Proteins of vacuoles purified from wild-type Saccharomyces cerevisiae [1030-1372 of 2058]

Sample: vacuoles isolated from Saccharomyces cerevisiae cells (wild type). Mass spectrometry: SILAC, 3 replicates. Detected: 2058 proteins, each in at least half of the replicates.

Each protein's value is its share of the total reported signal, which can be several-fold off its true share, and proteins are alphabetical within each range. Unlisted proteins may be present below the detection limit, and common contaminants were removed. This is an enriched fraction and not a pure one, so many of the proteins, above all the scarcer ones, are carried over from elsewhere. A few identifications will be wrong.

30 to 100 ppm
ADE1 (Phosphoribosylaminoimidazole-succinocarboxamide synthase) [P27616]; ADE13 (Adenylosuccinate lyase) [Q05911]; ADE17 (Bifunctional purine biosynthesis protein ADE17) [P38009]: known location: cytoplasm and cytosol; AFG1 (Protein AFG1) [P32317]; AGE2 (ADP-ribosylation factor GTPase-activating protein effector protein 2) [P40529]: known location: cytoplasm and Golgi; AHA1 (Hsp90 co-chaperone AHA1) [Q12449]: known location: cytoplasm; AIF1 (Apoptosis-inducing factor 1) [P52923]: known location: mitochondrion and nucleus; AIM18 (Altered inheritance of mitochondria protein 18, mitochondrial) [P38884]: known location: mitochondrion; AIM23 (Altered inheritance of mitochondria protein 23, mitochondrial) [P47015]: known location: mitochondrion; AIM24 (Altered inheritance of mitochondria protein 24, mitochondrial) [P47127]: known location: mitochondrion; ALG5 (Dolichyl-phosphate beta-glucosyltransferase) [P40350]: known location: endoplasmic reticulum; ALR1 (Magnesium transporter ALR1) [Q08269]: known location: cell membrane; ANP1 (Mannan polymerase II complex ANP1 subunit) [P32629]: known location: endoplasmic reticulum and Golgi; ARC18 (Actin-related protein 2/3 complex subunit 3) [Q05933]: known location: cytoplasm and cytoskeleton; ARG8 (Acetylornithine aminotransferase, mitochondrial) [P18544]: known location: mitochondrion; ARH1 (Probable NADPH:adrenodoxin oxidoreductase, mitochondrial) [P48360]: known location: mitochondrion; ARL1 (ADP-ribosylation factor-like protein 1) [P38116]: known location: Golgi; ARX1 (Probable metalloprotease ARX1) [Q03862]: known location: cytoplasm and nucleus; ASN1 (Asparagine synthetase [glutamine-hydrolyzing] 1) [P49089]; ATG15 (Putative lipase ATG15) [P25641]: known location: endosome and multivesicular body membrane; ATG19 (Autophagy-related protein 19) [P35193]: known location: preautophagosomal structure membrane; ATG38 (PtdIns3K complex I subunit atg38) [Q05789]: known location: cytoplasm and preautophagosomal structure membrane.
ATM1 (Iron-sulfur clusters transporter ATM1, mitochondrial) [P40416]: known location: mitochondrion; BCS1 (Mitochondrial chaperone BCS1) [P32839]: known location: mitochondrion; BEM2 (GTPase-activating protein BEM2/IPL2) [P39960]; BNA3 (Probable kynurenine--oxoglutarate transaminase BNA3) [P47039]: known location: cytoplasm and mitochondrion; BNI4 (Protein BNI4) [P53858]; BRL1 (Nucleus export protein BRL1) [P38770]: known location: nucleus; CBK1 (Serine/threonine-protein kinase CBK1) [P53894]; CCT2 (T-complex protein 1 subunit beta) [P39076]: known location: cytoplasm; CCT3 (T-complex protein 1 subunit gamma) [P39077]: known location: cytoplasm; CCT4 (T-complex protein 1 subunit delta) [P39078]: known location: cytoplasm; CKA1 (Casein kinase II subunit alpha) [P15790]; CKA2 (Casein kinase II subunit alpha') [P19454]; CKB1 (Casein kinase II subunit beta) [P43639]; CLC1 (Clathrin light chain) [P17891]: known location: cytoplasmic vesicle membrane and membrane; CNE1 (Calnexin homolog) [P27825]: known location: endoplasmic reticulum; COA6 (Cytochrome c oxidase assembly factor 6) [Q3E846]: known location: cytoplasm and nucleus; COQ11 (MIOREX complex component 2) [Q05892]: known location: mitochondrion; COQ8 (Atypical kinase COQ8, mitochondrial) [P27697]: known location: mitochondrion; COX11 (Cytochrome c oxidase assembly protein COX11, mitochondrial) [P19516]: known location: mitochondrion; COX9 (Cytochrome c oxidase subunit 9, mitochondrial) [P07255]: known location: mitochondrion; CPR6 (Peptidyl-prolyl cis-trans isomerase CPR6) [P53691]: known location: cytoplasm; CYC7 (Cytochrome c isoform 2) [P00045]: known location: mitochondrion.
DBP3 (ATP-dependent RNA helicase DBP3) [P20447]: known location: nucleus and nucleolus; DBP5 (ATP-dependent RNA helicase DBP5) [P20449]: known location: cytoplasm and nucleus; DCP2 (m7GpppN-mRNA hydrolase) [P53550]: known location: cytoplasm and p-body; DID4 (DOA4-independent degradation protein 4) [P36108]: known location: cytoplasm and endosome membrane; DJP1 (DnaJ-like protein 1) [P40564]: known location: cytoplasm; DLD3 (D-2-hydroxyglutarate--pyruvate transhydrogenase DLD3) [P39976]: known location: cytoplasm; DPS1 (Aspartate--tRNA ligase, cytoplasmic) [P04802]: known location: cytoplasm; DYN2 (Dynein light chain 1, cytoplasmic) [Q02647]: known location: cytoplasm and cytoskeleton; EAP1 (Protein EAP1) [P36041]: known location: cytoplasm; EAR1 (Protein EAR1) [Q03212]: known location: endosome membrane and vacuole; ECM31 (3-methyl-2-oxobutanoate hydroxymethyltransferase) [P38122]; EDC3 (Enhancer of mRNA-decapping protein 3) [P39998]: known location: cytoplasm and p-body; EMC3 (ER membrane protein complex subunit 3) [P36039]: known location: endoplasmic reticulum; ENV7 (Serine/threonine-protein kinase ENV7) [Q12003]: known location: vacuole; ERG2 (C-8 sterol isomerase ERG2) [P32352]: known location: endoplasmic reticulum; ERG24 (Delta(14)-sterol reductase ERG24) [P32462]: known location: membrane; ERP4 (Protein ERP4) [Q12450]: known location: endoplasmic reticulum; ERV1 (Mitochondrial FAD-linked sulfhydryl oxidase ERV1) [P27882]: known location: mitochondrion; ERV2 (FAD-linked sulfhydryl oxidase ERV2) [Q12284]: known location: endoplasmic reticulum; ESF1 (Pre-rRNA-processing protein ESF1) [Q06344]: known location: nucleus and nucleolus; EXG1 (Glucan 1,3-beta-glucosidase I/II) [P23776]: known location: secreted and cell wall; FAR3 (Factor arrest protein 3) [P46671]: known location: endoplasmic reticulum.
FMP25 (Protein FMP25, mitochondrial) [Q08023]: known location: mitochondrion; FOL2 (GTP cyclohydrolase 1) [P51601]; FPR4 (FK506-binding protein 4) [Q06205]: known location: nucleus; FRE6 (Ferric reductase transmembrane component 6) [Q12473]: known location: vacuole; FRS2 (Phenylalanine--tRNA ligase alpha subunit) [P15625]: known location: cytoplasm; FUI1 (Uridine permease) [P38196]: known location: membrane; FUN12 (Eukaryotic translation initiation factor 5B) [P39730]: known location: cytoplasm; FUS1 (Nuclear fusion protein FUS1) [P11710]: known location: membrane; FUS3 (Mitogen-activated protein kinase FUS3) [P16892]: known location: nucleus and cytoplasm; FZO1 (Mitofusin FZO1) [P38297]: known location: mitochondrion; GCD11 (Eukaryotic translation initiation factor 2 subunit gamma) [P32481]: known location: cytoplasm and cytosol; GCN20 (Protein GCN20) [P43535]; GEP5 (Genetic interactor of prohibitin 5, mitochondrial) [Q12393]: known location: mitochondrion; GIS4 (Protein GIS4) [Q04233]: known location: cytoplasm; GLE2 (mRNA export factor GLE2) [P40066]: known location: nucleus and nuclear pore complex; GLT1 (Glutamate synthase [NADH]) [Q12680]; GPI8 (GPI-anchor transamidase) [P49018]: known location: endoplasmic reticulum; GRX3 (Monothiol glutaredoxin-3) [Q03835]; GRX4 (Monothiol glutaredoxin-4) [P32642]; GSP1/GSP2 (GTP-binding nuclear protein GSP1/CNR1) [P32835]: known location: nucleus; HCR1 (Eukaryotic translation initiation factor 3 subunit J) [Q05775]: known location: cytoplasm; HMG2 (3-hydroxy-3-methylglutaryl-coenzyme A reductase 2) [P12684]: known location: endoplasmic reticulum and nucleus.
HMO1 (High mobility group protein 1) [Q03973]: known location: nucleus and nucleolus; HNM1 (Choline transporter) [P19807]: known location: membrane; HRD3 (ERAD-associated E3 ubiquitin-protein ligase component HRD3) [Q05787]: known location: endoplasmic reticulum; HSP42 (Heat shock protein 42) [Q12329]; HSP82 (ATP-dependent molecular chaperone HSP82) [P02829]: known location: cytoplasm; HTS1 (Histidine--tRNA ligase, mitochondrial) [P07263]: known location: cytoplasm and mitochondrion; HXT4 (Low-affinity glucose transporter HXT4) [P32467]: known location: cell membrane; HXT7/HXT6 (High-affinity hexose transporter HXT7) [P39004]: known location: membrane; IBA57 (Iron-sulfur cluster assembly factor IBA57, mitochondrial) [P47158]: known location: mitochondrion; ICP55 (Intermediate cleaving peptidase 55) [P40051]: known location: nucleus and mitochondrion; IFM1 (Translation initiation factor IF-2, mitochondrial) [P25038]: known location: mitochondrion; ILS1 (Isoleucine--tRNA ligase, cytoplasmic) [P09436]: known location: cytoplasm; IMD2 (Inosine-5'-monophosphate dehydrogenase 2) [P38697]: known location: cytoplasm; INP54 (Phosphatidylinositol 4,5-bisphosphate 5-phosphatase INP54) [Q08227]: known location: endoplasmic reticulum; ISA2 (Iron-sulfur assembly protein 2) [Q12425]: known location: mitochondrion; ISD11 (Protein ISD11) [Q6Q560]: known location: mitochondrion; JEM1 (DnaJ-like chaperone JEM1) [P40358]: known location: endoplasmic reticulum and nucleus; JSN1 (Protein JSN1) [P47135]; KAP123 (Importin subunit beta-4) [P40069]: known location: cytoplasm and nucleus; KIN1 (Serine/threonine protein kinase KIN1) [P13185]: known location: cytoplasm and cell membrane; KRE33 (RNA cytidine acetyltransferase) [P53914]: known location: nucleus and nucleolus; KRE6 (Beta-glucan synthesis-associated protein KRE6) [P32486]: known location: Golgi.
KTR7 (Probable mannosyltransferase KTR7) [P40504]: known location: membrane; LAC1 (Ceramide synthase LAC1) [P28496]: known location: endoplasmic reticulum; LAM6 (Membrane-anchored lipid-binding protein LAM6) [Q08001]: known location: endoplasmic reticulum; LAS21 (GPI ethanolamine phosphate transferase 2) [P40367]: known location: endoplasmic reticulum; LEU1 (3-isopropylmalate dehydratase) [P07264]; LIA1 (Deoxyhypusine hydroxylase) [P47120]: known location: cytoplasm and nucleus; MCK1 (Protein kinase MCK1) [P21965]; MCY1 (Putative mitochondrial cysteine synthase) [P53206]: known location: mitochondrion; MEX67 (mRNA export factor MEX67) [Q99257]: known location: nucleus and cytoplasm; MKT1 (Post-transcriptional regulator MKT1) [P40850]: known location: cytoplasm and cytosol; MLP2 (Protein MLP2) [P40457]: known location: nucleus and cytoplasm; MNN10 (Probable alpha-1,6-mannosyltransferase MNN10) [P50108]: known location: endoplasmic reticulum and Golgi; MOB1 (DBF2 kinase activator protein MOB1) [P40484]: known location: cytoplasm and nucleus; MPP10 (U3 small nucleolar RNA-associated protein MPP10) [P47083]: known location: nucleus and nucleolus; MRD1 (Multiple RNA-binding domain-containing protein 1) [Q06106]: known location: nucleus; MRH4 (ATP-dependent RNA helicase MRH4, mitochondrial) [P53166]: known location: mitochondrion; MRP49 (Large ribosomal subunit protein mL61) [P32388]: known location: mitochondrion; MRPL20 (Large ribosomal subunit protein mL58) [P22354]: known location: mitochondrion; MRPL31 (Large ribosomal subunit protein mL60) [P14063]: known location: mitochondrion; MRPL6 (Large ribosomal subunit protein uL6m) [P32904]: known location: mitochondrion; MRPL8 (Large ribosomal subunit protein bL17m) [P22353]: known location: mitochondrion; MRPL9 (Large ribosomal subunit protein uL3m) [P31334]: known location: mitochondrion.
MRPS17 (Small ribosomal subunit protein uS17m) [Q03246]: known location: mitochondrion; MRT4 (Ribosome assembly factor MRT4) [P33201]: known location: nucleus and nucleolus; MSF1 (Phenylalanine--tRNA ligase, mitochondrial) [P08425]: known location: mitochondrion; MSP1 (Outer mitochondrial transmembrane helix translocase) [P28737]: known location: mitochondrion and peroxisome; MST1 (Threonine--tRNA ligase, mitochondrial) [P07236]: known location: mitochondrion; MYO4 (Myosin-4) [P32492]: known location: bud; MZM1 (Mitochondrial zinc maintenance protein 1, mitochondrial) [Q03429]: known location: mitochondrion; NAN1 (NET1-associated nuclear protein 1) [Q02931]: known location: nucleus and nucleolus; NAT2 (Putative N-terminal acetyltransferase 2) [P37293]: known location: cytoplasm; NIT3 (Omega-amidase NIT3) [P49954]; NOP10 (H/ACA ribonucleoprotein complex subunit NOP10) [Q6Q547]: known location: nucleus and nucleolus; NOP13 (Nucleolar protein 13) [P53883]: known location: nucleus and nucleolus; NOP4 (Nucleolar protein 4) [P37838]: known location: nucleus and nucleolus; NOT3 (General negative regulator of transcription subunit 3) [P06102]: known location: cytoplasm and nucleus; NOT5 (General negative regulator of transcription subunit 5) [Q12514]: known location: cytoplasm and nucleus; NPP1 (Ectonucleotide pyrophosphatase/phosphodiesterase 1) [P25353]: known location: membrane; NSG2 (Protein NSG2) [P53898]: known location: endoplasmic reticulum; NUP100 (Nucleoporin NUP100/NSP100) [Q02629]: known location: nucleus and nuclear pore complex; NUP133 (Nucleoporin NUP133) [P36161]: known location: nucleus and nuclear pore complex; NUP159 (Nucleoporin NUP159) [P40477]: known location: nucleus and nuclear pore complex; NUP2 (Nucleoporin NUP2) [P32499]: known location: nucleus and nuclear pore complex; NUP60 (Nucleoporin NUP60) [P39705]: known location: nucleus and nuclear pore complex.
NVJ1 (Nucleus-vacuole junction protein 1) [P38881]: known location: nucleus; OCH1 (Initiation-specific alpha-1,6-mannosyltransferase) [P31755]: known location: endoplasmic reticulum and Golgi; OCT1 (Mitochondrial intermediate peptidase) [P35999]: known location: mitochondrion; OPI1 (Transcriptional repressor OPI1) [P21957]: known location: endoplasmic reticulum and nucleus; OSH7 (Oxysterol-binding protein homolog 7) [P38755]: known location: cytoplasm and cell membrane; OSW7 (Outer spore wall protein 7) [P43611]; OYE2 (NADPH dehydrogenase 2) [Q03558]: known location: cytoplasm and nucleus; PAN5 (2-dehydropantoate 2-reductase) [P38787]; PAT1 (Deadenylation-dependent mRNA-decapping factor PAT1) [P25644]: known location: cytoplasm and nucleus; PBI2 (Protease B inhibitor 2) [P0CT04]: known location: cytoplasm; PEP12 (Syntaxin PEP12) [P32854]: known location: membrane; PHO90 (Low-affinity phosphate transporter PHO90) [P39535]: known location: membrane; PIC2 (Mitochondrial phosphate carrier protein 2) [P40035]: known location: mitochondrion; PLB1 (Lysophospholipase 1) [P39105]: known location: cell membrane; PMT3 (Dolichyl-phosphate-mannose--protein mannosyltransferase 3) [P47190]: known location: endoplasmic reticulum; PRE8 (Proteasome subunit alpha type-2) [P23639]: known location: cytoplasm and nucleus; PRM5 (Pheromone-regulated membrane protein 5) [P40476]: known location: membrane; PRM8/PRM9 (Pheromone-regulated membrane protein 8) [P53174]: known location: membrane and endoplasmic reticulum; PRO3 (Pyrroline-5-carboxylate reductase) [P32263]; PRP43 (Pre-mRNA-splicing factor ATP-dependent RNA helicase PRP43) [P53131]: known location: nucleus; PRT1 (Eukaryotic translation initiation factor 3 subunit B) [P06103]: known location: cytoplasm; PTR2 (Peptide transporter PTR2) [P32901]: known location: membrane.
PUF6 (Pumilio homology domain family member 6) [Q04373]: known location: bud tip and nucleus; PUP2 (Proteasome subunit alpha type-5) [P32379]: known location: cytoplasm and nucleus; QCR8 (Cytochrome b-c1 complex subunit 8, mitochondrial) [P08525]: known location: mitochondrion; RAX1 (Bud site selection protein RAX1) [Q08760]: known location: cell membrane and bud neck; RCF2 (Respiratory supercomplex factor 2, mitochondrial) [P53721]: known location: mitochondrion; RFS1 (Protein RFS1) [P38234]: known location: cytoplasm and membrane raft; RGI1 (Respiratory growth induced protein 1) [P40043]: known location: cell membrane; RIM20 (pH-response regulator protein palA/RIM20) [Q12033]: known location: cytoplasm and nucleus; RIX7 (Ribosome biogenesis ATPase RIX7) [Q07844]: known location: nucleus and nucleolus; RLI1 (Translation initiation factor RLI1) [Q03195]: known location: cytoplasm and nucleus; RML2 (Large ribosomal subunit protein uL2m) [P32611]: known location: mitochondrion; RNR2 (Ribonucleoside-diphosphate reductase small chain 1) [P09938]: known location: nucleus; RPA135 (DNA-directed RNA polymerase I subunit RPA135) [P22138]: known location: nucleus and nucleolus; RPA34 (DNA-directed RNA polymerase I subunit RPA34) [P47006]: known location: nucleus and nucleolus; RPC40 (DNA-directed RNA polymerases I and III subunit RPAC1) [P07703]: known location: nucleus and nucleolus; RPL13B/RPL13A (Large ribosomal subunit protein eL13B) [P40212]: known location: cytoplasm; RPL14A/RPL14B (Large ribosomal subunit protein eL14A) [P36105]: known location: cytoplasm; RPL19B/RPL19A (Large ribosomal subunit protein eL19) [P0CX83]: known location: cytoplasm; RPL2B/RPL2A (Large ribosomal subunit protein uL2B) [P0CX46]: known location: cytoplasm; RPL8A (Large ribosomal subunit protein eL8A) [P17076]: known location: cytoplasm; RPN1 (26S proteasome regulatory subunit RPN1) [P38764]; RPN7 (26S proteasome regulatory subunit RPN7) [Q06103]: known location: nucleus.
RPN8 (26S proteasome regulatory subunit RPN8) [Q08723]; RPS16B/RPS16A (Small ribosomal subunit protein uS9B) [P0CX52]: known location: cytoplasm; RPT5 (26S proteasome regulatory subunit 6A) [P33297]: known location: cytoplasm and nucleus; RRB1 (Ribosome assembly protein RRB1) [Q04225]: known location: nucleus; RRP15 (Ribosomal RNA-processing protein 15) [Q06511]: known location: nucleus and nucleolus; RSM26 (Small ribosomal subunit protein mS42) [P47141]: known location: mitochondrion; RSM27 (Small ribosomal subunit protein mS33) [P53305]: known location: mitochondrion; RTN2 (Reticulon-like protein 2) [Q12443]: known location: endoplasmic reticulum; SAY1 (Steryl acetyl hydrolase 1) [P53324]: known location: endoplasmic reticulum; SCM4 (Protein SCM4) [P32564]: known location: membrane; SCO2 (Protein SCO2, mitochondrial) [P38072]: known location: mitochondrion; SCT1 (Glycerol-3-phosphate O-acyltransferase 1) [P32784]: known location: endoplasmic reticulum; SEC1 (Protein transport protein SEC1) [P30619]; SEC21 (Coatomer subunit gamma) [P32074]: known location: cytoplasm and Golgi; SED4 (Putative guanine nucleotide-exchange factor SED4) [P25365]: known location: endoplasmic reticulum and Golgi; SEG1 (Eisosome protein SEG1) [Q04279]: known location: cell membrane; SHE2 (SWI5-dependent HO expression protein 2) [P36068]: known location: cytoplasm and nucleus; SLA2 (Protein SLA2) [P33338]: known location: cell membrane and cytoplasm; SMI1 (Cell wall assembly regulator SMI1) [P32566]: known location: nucleus; SNC1 (Synaptobrevin homolog 1) [P31109]: known location: endomembrane system; SNU114 (Pre-mRNA-splicing factor SNU114) [P36048]: known location: nucleus; SPS19 (Peroxisomal 2,4-dienoyl-CoA reductase SPS19 [(3E)-enoyl-CoA-producing]) [P32573]: known location: peroxisome.
SRC1 (Inner nuclear membrane protein SRC1) [Q03707]: known location: nucleus; SRV2 (Adenylyl cyclase-associated protein) [P17555]: known location: cytoplasm and cytoskeleton; SSH4 (Protein SSH4) [P32343]: known location: vacuole and endosome membrane; STE23 (A-factor-processing enzyme) [Q06010]: known location: membrane; SUI2 (Eukaryotic translation initiation factor 2 subunit alpha) [P20459]: known location: cytoplasm and cytosol; SUI3 (Eukaryotic translation initiation factor 2 subunit beta) [P09064]: known location: cytoplasm and cytosol; TAF14 (Transcription initiation factor TFIID subunit 14) [P35189]: known location: nucleus; TAO3 (Cell morphogenesis protein PAG1) [P40468]; TES1 (Peroxisomal acyl-coenzyme A thioester hydrolase 1) [P41903]: known location: peroxisome; TIF11 (Eukaryotic translation initiation factor 1A) [P38912]; TIF3 (Eukaryotic translation initiation factor 4B) [P34167]; TIM11 (ATP synthase subunit e, mitochondrial) [P81449]: known location: mitochondrion; TIM21 (Mitochondrial import inner membrane translocase subunit TIM21) [P53220]: known location: mitochondrion; TLG2 (t-SNARE affecting a late Golgi compartment protein 2) [Q08144]: known location: Golgi and endosome membrane; TMA20 (Translation machinery-associated protein 20) [P89886]: known location: cytoplasm; TMA46 (Translation machinery-associated protein 46) [Q12000]: known location: cytoplasm; TPK3 (cAMP-dependent protein kinase type 3) [P05986]; TPO3 (Polyamine transporter 3) [Q06451]: known location: cell membrane; TRX2 (Thioredoxin-2) [P22803]: known location: cytoplasm and Golgi; TUL1 (Transmembrane E3 ubiquitin-protein ligase 1) [P36096]: known location: Golgi; TVP18 (Golgi apparatus membrane protein TVP18) [Q04767]: known location: Golgi; TY2B-OR2/TY2B-DR1/TY2B-OR1/… (Transposon Ty2-OR2 Gag-Pol polyprotein) [Q12501]: known location: cytoplasm and nucleus.
UBC9 (SUMO-conjugating enzyme UBC9) [P50623]: known location: nucleus; UBP1 (Ubiquitin carboxyl-terminal hydrolase 1) [P25037]; UBP13 (Ubiquitin carboxyl-terminal hydrolase 13) [P38187]; UBX7 (UBX domain-containing protein 7) [P38349]: known location: endoplasmic reticulum; UFE1 (Syntaxin UFE1) [P41834]: known location: endoplasmic reticulum; UIP3 (ULP1-interacting protein 3) [P39547]: known location: nucleus and cell membrane; URA1 (Dihydroorotate dehydrogenase (fumarate)) [P28272]: known location: cytoplasm; USA1 (U1 SNP1-associating protein 1) [Q03714]: known location: endoplasmic reticulum; UTP8 (U3 small nucleolar RNA-associated protein 8) [P53276]: known location: nucleus and nucleolus; UTP9 (U3 small nucleolar RNA-associated protein 9) [P38882]: known location: nucleus and nucleolus; VAR1 (Small ribosomal subunit protein uS3m) [P02381]: known location: mitochondrion; VBA1 (Vacuolar basic amino acid transporter 1) [Q04301]: known location: vacuole; VIP1 (Inositol hexakisphosphate and diphosphoinositol-pentakisphosphate kinase) [Q06685]: known location: cytoplasm and cytoskeleton; VPS15 (Serine/threonine-protein kinase VPS15) [P22219]: known location: Golgi and endosome membrane; VPS17 (Vacuolar protein sorting-associated protein 17) [P32913]: known location: endomembrane system; VPS20 (Vacuolar protein sorting-associated protein 20) [Q04272]: known location: endosome membrane and vacuole; VPS35 (Vacuolar protein sorting-associated protein 35) [P34110]: known location: membrane; VRP1 (Verprolin) [P37370]: known location: cytoplasm and cytoskeleton; YCR016W (Uncharacterized protein YCR016W) [P25617]; YCR043C (Uncharacterized protein YCR043C) [P25361]; YDR061W (Uncharacterized ABC transporter ATP-binding protein YDR061W) [Q12298]: known location: mitochondrion; YDR381C-A (Uncharacterized mitochondrial outer membrane protein YDR381C-A) [Q3E6R5]: known location: mitochondrion.
YEH2 (Sterol esterase 2) [Q07950]: known location: cell membrane; YFR006W (Uncharacterized peptidase YFR006W) [P43590]: known location: membrane; YGL082W (Uncharacterized protein YGL082W) [P53155]: known location: cytoplasm and nucleus; YGR266W (Uncharacterized protein YGR266W) [P53326]; YHR045W (Putative uncharacterized protein YHR045W) [P38775]: known location: membrane; YJR015W (Uncharacterized endoplasmic reticulum membrane protein YJR015W) [P47090]: known location: endoplasmic reticulum; YKL100C (Probable intramembrane protease YKL100C) [P34248]: known location: membrane and endoplasmic reticulum; YKR070W (Mitochondrial hydrolase YKR070W) [P36151]: known location: mitochondrion; YLR419W (Putative ATP-dependent RNA helicase YLR419W) [Q06698]: known location: cytoplasm; YNL058C (Vacuolar membrane protein YNL058C) [P53947]: known location: vacuole; YNL134C (Uncharacterized protein YNL134C) [P53912]; YOR020W-A (Uncharacterized protein YOR020W-A) [Q3E824]: known location: mitochondrion; YOR022C (Probable phospholipase YOR022C, mitochondrial) [Q12204]: known location: mitochondrion; YOS9 (Protein OS-9 homolog) [Q99220]: known location: endoplasmic reticulum; YPL225W (Protein PBDC1 homolog) [Q08971]: known location: cytoplasm; YPR063C (Uncharacterized protein YPR063C) [Q12160]: known location: endoplasmic reticulum.

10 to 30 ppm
ADE57 (Bifunctional purine biosynthetic protein ADE5,7) [P07244]: known location: cytoplasm; AKR1 (Palmitoyltransferase AKR1) [P39010]: known location: early endosome membrane and Golgi; CAB3 (Coenzyme A biosynthesis protein 3) [P36076]: known location: cytoplasm; CDC1 (Cell division control protein 1) [P40986]: known location: membrane; CPR4 (Peptidyl-prolyl cis-trans isomerase CPR4) [P25334]: known location: membrane; DCP1 (mRNA-decapping enzyme subunit 1) [Q12517]: known location: cytoplasm and p-body; DSK2 (Ubiquitin domain-containing protein DSK2) [P48510]: known location: nucleus; DSS1 (Exoribonuclease II, mitochondrial) [P39112]: known location: mitochondrion; DST1 (Transcription elongation factor S-II) [P07273]: known location: nucleus; DYS1 (Deoxyhypusine synthase) [P38791]; EFR3 (Protein EFR3) [Q03653]; FRK1 (Fatty acyl-CoA synthetase and RNA processing-associated kinase 1) [Q03002]: known location: cytoplasm; GIN4 (Serine/threonine-protein kinase GIN4) [Q12263]: known location: cytoplasm and bud neck; GLK1 (Glucokinase-1) [P17709]; GPD2 (Glycerol-3-phosphate dehydrogenase [NAD(+)] 2, mitochondrial) [P41911]: known location: cytoplasm and mitochondrion; HCH1 (Hsp90 co-chaperone HCH1) [P53834]: known location: cytoplasm and nucleus; ISC1 (Inositol phosphosphingolipids phospholipase C) [P40015]: known location: endoplasmic reticulum and mitochondrion; ISM1 (Isoleucine--tRNA ligase, mitochondrial) [P48526]: known location: mitochondrion; KEL1 (Kelch repeat-containing protein 1) [P38853]; LAM1 (Membrane-anchored lipid-binding protein LAM1) [P38851]: known location: mitochondrion and endoplasmic reticulum.
LDH1 (Lipid droplet hydrolase 1) [P38139]: known location: lipid droplet; LIP1 (Ceramide synthase subunit LIP1) [Q03579]: known location: endoplasmic reticulum; MAK5 (ATP-dependent RNA helicase MAK5) [P38112]: known location: nucleus and nucleolus; MDN1 (Midasin) [Q12019]: known location: nucleus and nucleolus; MF(ALPHA)1 (Mating factor alpha-1) [P01149]; MRPL22 (Large ribosomal subunit protein uL22m) [P53881]: known location: mitochondrion; MTF2 (Mitochondrial translation factor 2) [P10849]: known location: mitochondrion; MTO1 (Mitochondrial translation optimization protein 1) [P53070]: known location: mitochondrion; NOG2 (Nucleolar GTP-binding protein 2) [P53742]: known location: nucleus and nucleolus; OPY2 (Protein OPY2) [Q06810]: known location: cell membrane and vacuole; PET112 (Glutamyl-tRNA(Gln) amidotransferase subunit B, mitochondrial) [P33893]: known location: mitochondrion; PMI40 (Mannose-6-phosphate isomerase) [P29952]: known location: cytoplasm; PMT6 (Dolichyl-phosphate-mannose--protein mannosyltransferase 6) [P42934]: known location: endoplasmic reticulum; PRS3 (Ribose-phosphate pyrophosphokinase 3) [P38689]: known location: cytoplasm; PST1 (Cell wall mannoprotein PST1) [Q12355]: known location: cell membrane and secreted; PYP1 (Polyol phosphate phosphatase PYP1) [P53981]: known location: cytoplasm and nucleus; RGA1 (Rho-type GTPase-activating protein 1) [P39083]; RHO1 (GTP-binding protein RHO1) [P06780]: known location: cell membrane and endosome membrane; RNA1 (Ran GTPase-activating protein 1) [P11745]: known location: cytoplasm; RPL33A (Large ribosomal subunit protein eL33A) [P05744]: known location: cytoplasm.
RPN6 (26S proteasome regulatory subunit RPN6) [Q12377]; RPS23B/RPS23A (Small ribosomal subunit protein uS12B) [P0CX30]: known location: cytoplasm; RVB2 (RuvB-like protein 2) [Q12464]: known location: nucleus and nucleoplasm; SEC11 (Signal peptidase complex catalytic subunit SEC11) [P15367]: known location: endoplasmic reticulum; SGT2 (Small glutamine-rich tetratricopeptide repeat-containing protein 2) [Q12118]: known location: cytoplasm; SKP1 (Suppressor of kinetochore protein 1) [P52286]: known location: cytoplasm and nucleus; SKT5 (Chitin synthase regulator SKT5) [P34226]: known location: cell membrane; SLS1 (Sigma-like sequence protein 1, mitochondrial) [P42900]: known location: mitochondrion; SYN8 (Syntaxin-8) [P31377]: known location: endosome membrane; TCP1 (T-complex protein 1 subunit alpha) [P12612]: known location: cytoplasm; THI7 (Thiamine transporter) [Q05998]: known location: membrane; THS1 (Threonine--tRNA ligase, cytoplasmic) [P04801]: known location: cytoplasm; TIF1 (ATP-dependent RNA helicase eIF4A) [P10081]: known location: cytoplasm; URA4 (Dihydroorotase) [P20051]; UTP7 (U3 small nucleolar RNA-associated protein 7) [P40055]: known location: nucleus and nucleolus; YCL012C (UPF0357 protein YCL012C) [Q8J0M4]; YDL206W (Putative cation exchanger YDL206W) [Q12424]: known location: membrane; YMR027W (Damage-control phosphatase YMR027W) [Q04371]; YMR226C (NADP-dependent 3-hydroxy acid dehydrogenase) [Q05016]: known location: cytoplasm and nucleus; YMR315W (Uncharacterized protein YMR315W) [Q04869].
YSP3 (Subtilisin-like protease 3) [P25036]; YTM1 (Ribosome biogenesis protein YTM1) [Q12024]: known location: nucleus and nucleolus; ZIM17 (Mitochondrial protein import protein ZIM17) [P42844]: known location: mitochondrion.